**PLEOSDRAFT_1089909, Ribosomal_L16 domain-containing protein in Pleurotus ostreatus**

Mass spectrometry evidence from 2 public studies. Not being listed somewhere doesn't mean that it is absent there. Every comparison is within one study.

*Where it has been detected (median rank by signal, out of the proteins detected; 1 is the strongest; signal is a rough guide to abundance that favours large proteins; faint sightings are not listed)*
- cultured cells; rank 48 of 3500 (2 studies, 30 to 65)

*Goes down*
- Pleurotus ostreatus mycelium grown in submerged culture; xylose only vs glucose only as carbon source: 2.5x (n=2)
- Pleurotus ostreatus mycelium grown in submerged culture; 30% glucose/70% xylose vs glucose only as carbon source: 1.7x (n=2)